## Lrrc20 – Leucine-rich repeat-containing protein 20 in Mus musculus

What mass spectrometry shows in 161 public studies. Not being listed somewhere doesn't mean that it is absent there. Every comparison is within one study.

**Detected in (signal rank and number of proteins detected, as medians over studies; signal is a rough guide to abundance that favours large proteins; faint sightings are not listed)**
* T-cell blasts: no. 470 of 4100 (1 study)
* rectus femoris muscle: no. 430 of 2700 (1 study)
* triceps brachii muscle: no. 570 of 2000 (1 study)
* gastrocnemius muscle: no. 780 of 3400 (5 studies, 620 to 820)
* quadriceps muscle: no. 770 of 3100 (3 studies, 200 to 810)
* skeletal muscle: no. 860 of 3300 (15 studies, middle half 700 to 1200)
* muscle-tendon junction: no. 1100 of 3400 (1 study)
* tibialis anterior muscle: no. 900 of 2000 (3 studies, 680 to 1800)
* glomeruli: no. 2000 of 9700 (1 study)
* saliva: no. 1100 of 2700 (1 study)
* muscle: no. 1200 of 3500 (1 study)
* pancreatic cancer cells: no. 1800 of 7100 (1 study)
* soleus muscle: no. 1700 of 4500 (6 studies, 780 to 3100)
* Hoxb8-derived macrophages: no. 2000 of 5100 (2 studies, 1900 to 2000)
* femur: no. 2200 of 6200 (1 study)
* immortalized macrophages: no. 1900 of 4900 (1 study)
* lens fiber cells: no. 1400 of 2300 (1 study)
* reticulocytes: no. 1400 of 2000 (1 study)
* pelvis: no. 2500 of 6100 (1 study)
* forearm bone: no. 2600 of 6400 (1 study)
* glomerulus: no. 2700 of 6300 (1 study)
* embryonic cerebral cortex: no. 2800 of 6200 (2 studies, 2100 to 3400)
* lens: no. 1900 of 3100 (2 studies, 1800 to 2100)
* heart left ventricle: no. 2300 of 4200 (1 study)
* right ventricle: no. 2500 of 4900 (3 studies, 2500 to 2700)
* left ventricle: no. 2600 of 4900 (4 studies, 2400 to 3400)
* left atrium: no. 2700 of 5500 (1 study)
* AML cells: no. 2800 of 5600 (1 study)
* right atrium: no. 2800 of 5500 (1 study)
* C2C12 cells: no. 3000 of 6100 (2 studies, 1900 to 4000)
* mast cells: no. 3100 of 6600 (1 study)
* bone marrow: no. 3400 of 7600 (2 studies, 3100 to 3600)
* diaphragm: no. 3000 of 6100 (1 study)
* neocortex: no. 2800 of 5100 (1 study)
* ovary: no. 3300 of 6900 (2 studies, 1600 to 5100)
* neural progenitor cells: no. 3200 of 6300 (1 study)
* heart: no. 2900 of 4900 (11 studies, middle half 2500 to 3200)
* midbrain: no. 2900 of 5100 (1 study)
* C2C12 myotubes: no. 2500 of 3800 (3 studies, 1400 to 4500)
* spleen: no. 3700 of 8100 (7 studies, 1900 to 5000)
* lung adenocarcinoma cells: no. 3100 of 5500 (1 study)
* lung fibroblasts: no. 3500 of 7100 (1 study)
* thymus: no. 3800 of 7900 (2 studies, 3300 to 4300)
* preosteoclasts: no. 3200 of 5600 (1 study)
* primary myoblasts: no. 3300 of 6000 (1 study)
* γδT17 cells: no. 3500 of 6100 (1 study)
* cortex: no. 3700 of 6700 (1 study)
* hepatoma cells: no. 4200 of 8600 (1 study)
* skin fibroblasts: no. 3300 of 5400 (1 study)
* brain: no. 4000 of 7500 (9 studies, middle half 3500 to 5000)
* activated B cells: no. 4000 of 7800 (2 studies, 3500 to 4600)
* bone marrow-derived macrophages: no. 3700 of 6400 (4 studies, 3200 to 4300)
* Ba/F3 cells: no. 3300 of 4900 (1 study)
* primary neurons: no. 4600 of 9200 (1 study)
* cardiac outflow tract: no. 3800 of 6200 (1 study)
* hippocampus: no. 3400 of 4900 (7 studies, 2400 to 4800)
* bone marrow inflammatory monocytes: no. 4000 of 6700 (1 study)
* iKras PDAC cells: no. 3500 of 5100 (1 study)
* T cells: no. 4300 of 7400 (1 study)
* cerebellum: no. 3900 of 6200 (2 studies, 3200 to 4600)
* posterior presomitic mesoderm: no. 4400 of 7800 (1 study)
* intestine: no. 4400 of 7800 (2 studies, 3700 to 5100)
* cortical neurons: no. 4100 of 6500 (2 studies, 4000 to 4200)
* bEnd.3 cells: no. 3800 of 5600 (1 study)
* kidney: no. 4400 of 7500 (2 studies, 3200 to 5700)
* prefrontal cortex: no. 4100 of 6400 (1 study)
* lung: no. 4500 of 7700 (6 studies, 2800 to 5600)
* embryonic fibroblasts: no. 4400 of 7300 (8 studies, middle half 4000 to 4900)
* peritoneal macrophages: no. 4300 of 6800 (1 study)
* CD4+ T cells: no. 4100 of 6100 (1 study)
* neuroblastoma tumor: no. 4800 of 8200 (2 studies, 2600 to 7000)
* sciatic nerve: no. 4400 of 6800 (2 studies, 3900 to 4800)
* small intestine: no. 4400 of 6900 (1 study)
* microglia: no. 4700 of 7700 (2 studies, 4000 to 5400)
* cerebral cortex: no. 4500 of 6800 (5 studies, 3400 to 5900)
* NIH-3T3 cells: no. 4500 of 6800 (1 study)
* mammary xenograft tumor (Homo sapiens with Mus musculus): no. 5000 of 8100 (1 study)
* colon: no. 5400 of 9400 (2 studies, 4200 to 6700)
* somites: no. 4900 of 7500 (1 study)
* anterior presomitic mesoderm: no. 4900 of 7500 (1 study)
* B cells: no. 4700 of 7000 (2 studies, 4400 to 5100)
* stomach: no. 5000 of 7700 (2 studies, 4800 to 5300)
* spinal cord stem cell cultures: no. 5000 of 7700 (1 study)
* gonadal white adipocytes: no. 5100 of 7600 (1 study)
* IMG microglial cells: no. 5300 of 8100 (1 study)
* retina: no. 5200 of 7700 (1 study)
* Hepa 1-6 cells: no. 5200 of 7800 (1 study)
* liver: no. 5000 of 7200 (5 studies, 3700 to 7100)
* fibroblasts: no. 5400 of 7900 (1 study)

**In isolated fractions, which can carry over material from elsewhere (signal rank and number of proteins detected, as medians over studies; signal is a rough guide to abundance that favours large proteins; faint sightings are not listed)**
* triceps brachii muscle, soluble fraction: no. 190 of 720 (1 study)
* skeletal muscle, soluble fraction: no. 590 of 3100 (1 study)
* T-cell blasts, T-cell immunological synaptosomes: no. 860 of 3300 (1 study)
* bone marrow, cytoplasm: no. 2100 of 7300 (1 study)
* hippocampus, cytosol: no. 2200 of 7800 (1 study)

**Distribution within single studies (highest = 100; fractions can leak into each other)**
* skeletal muscle 100, heart 13, bone marrow 13, lung 10, down to gonadal adipose tissue 5
* fractions of neural stem cells: cytosol 100, whole 58, nucleus 21

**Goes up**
* single pre-implantation mouse embryos | FOXO inhibitor vs none, both under mTOR inhibitor for 2 days | 1.9× (n=5)
* single pre-implantation mouse embryos | FOXO inhibitor vs none, both under mTOR inhibitor for 5 days | 3× (n=4)
* single pre-implantation mouse embryos | FOXO inhibitor vs none, both with L-carnitine under mTOR inhibitor for 5 days | 2.4× (n=5)
* mouse CD8 T cells activated and expanded in culture for 8 days | SGC-0946 vs DMSO | 1.5× (n=4)
* epididymal visceral white adipose tissue of mice | 4 weeks high-fat diet then 4 weeks chow vs 8 weeks regular chow | quantified only in HFD then chow (n=5)
* medium conditioned for 24 h by gonadal white adipose tissue adipocytes from high-fat-diet-fed mice | medium from Atg7 knockout adipocytes vs medium from wild type adipocytes, both on high-fat diet | 2.3× (n=4)
* whole lenses of postnatal day 1 C57BL/6J mice vs whole lenses of embryonic day 15.5 C57BL/6J mice | postnatal day 1 vs embryonic day 15.5, wild type | 1.6× (n=3)
* cultured primary mouse mast cells | IgE and IL-4 vs untreated | 1.7× (n=4)
* CD11b-positive microglia isolated from cerebrum of mice | APP NL-G-F knock-in vs wild type, 12 months old | 1.6× (n=3)
* neocortex lysate of CD-1 mice | E15.5 vs E14 | 1.9× (n=3)
* back skin of adult mice | anti-IL-17RA antibody vs vehicle gel, both with imiquimod | 1.5× (n=6)

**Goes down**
* CD19+ B cells sorted from lymph nodes of adult C57BL/6 mice | LPS and IL-4 (24 h) vs naive | 7.6× (n=3)
* splenic CD23+ B cells from mice, purified and stimulated in vitro | TLR9 ligand added vs none, in wild-type B cells stimulated with anti-IgM and anti-CD40 | 1.4× (n=4)
* splenic CD23+ B cells from mice, purified and stimulated in vitro | TLR9 ligand added vs none, in Rock1 knockout B cells stimulated with anti-IgM and anti-CD40 | 1.4× (n=4)
* C2C12 mouse myoblast cell lysates | Igf2 GGCT motif deletion vs wild type | 1.8×
* immortalized mouse embryonic fibroblasts | Lonp1 siRNA knockdown (48 h) vs non-targeting siRNA | quantified only in control (n=3)
* immortalized mouse embryonic fibroblasts | Clpp knockout plus Lonp1 knockdown vs control | quantified only in control (n=3)
* gastrocnemius muscle of adult male mice | COX10 knockout vs wild type | 3.3× (n=3)
* kidney of C57BL/6J mice | 4 weeks vs 1 week of age | quantified only in 1 week (n=10)
* whole lenses of postnatal day 1 C57BL/6J mice | K6W-Ub transgenic vs wild type, at postnatal day 1 | 1.5× (n=3)
* mouse RAW264.7 macrophage cell line | IFN-γ and LPS (24 h) vs untreated | 2.2× (n=3, technical repeats)
* murine T cells | hypoxia vs normoxia, wild type | 2.3× (n=4)

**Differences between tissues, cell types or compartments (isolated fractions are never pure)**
* mouse neural stem cells | nucleus vs whole cell input | 2.7× lower (n=4)
* mouse neural stem cells | nucleus vs cytosol | 4.9× lower (n=4)
* Mus musculus T-cell blasts | TIS vs parental cell lysate | 1.8× lower (n=3)
* Mus musculus T-cell blasts | exosomes vs parental cell lysate | 26× lower (n=3)
* Mus musculus T-cell blasts | TIS vs parental cell lysate | 7.6× lower (n=3)
* Mus musculus T-cell blasts | exosomes vs parental cell lysate | 5.1× lower (n=3)
* soleus muscle of mice, dissected into parts | tendon vs central muscle | 2.4× lower (n=4)